GOT1 (Glutamic-oxaloacetic transaminase 1) in Ovis aries [A0AC11CHE6]

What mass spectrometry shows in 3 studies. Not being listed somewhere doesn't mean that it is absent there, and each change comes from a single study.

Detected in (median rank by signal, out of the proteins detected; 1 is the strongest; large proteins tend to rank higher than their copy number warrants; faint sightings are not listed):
liver	#130 of 4800 (1 study)
sperm	#270 of 580 (1 study)
lymphatic muscle cells	#510 of 770 (1 study)